SHexCer 18:1;O2/24:1;O

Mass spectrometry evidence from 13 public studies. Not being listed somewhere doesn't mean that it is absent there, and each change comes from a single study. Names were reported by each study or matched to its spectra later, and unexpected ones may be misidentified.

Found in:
- brain (Mus musculus) — 2 studies
- blood plasma (Mus musculus) — 2 studies
- basal ganglia (Mus musculus) — 2 studies
- hypothalamus (Mus musculus) — 2 studies
- medulla (Mus musculus) — 2 studies
- midbrain (Mus musculus) — 2 studies
- pons (Mus musculus) — 2 studies
- thalamus (Mus musculus) — 2 studies
- hippocampus (Homo sapiens) — 1 study
- blood plasma (Homo sapiens) — 1 study
- HEK293 cells (Homo sapiens) — 1 study
- microglia (Homo sapiens) — 1 study
- heart (Mus musculus) — 1 study
- cerebral cortex (Mus musculus) — 1 study
- cerebellum (Mus musculus) — 1 study
- hippocampus (Mus musculus) — 1 study
- olfactory bulb (Mus musculus) — 1 study
- microglia (Mus musculus) — 1 study
- cortex (Mus musculus) — 1 study

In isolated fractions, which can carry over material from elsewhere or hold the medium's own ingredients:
- kidney cortex, mitochondria (Rattus norvegicus) — 1 study

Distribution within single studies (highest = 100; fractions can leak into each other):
- Mus musculus: thalamus 100, pons 85, medulla 85, midbrain 81, down to olfactory bulb 29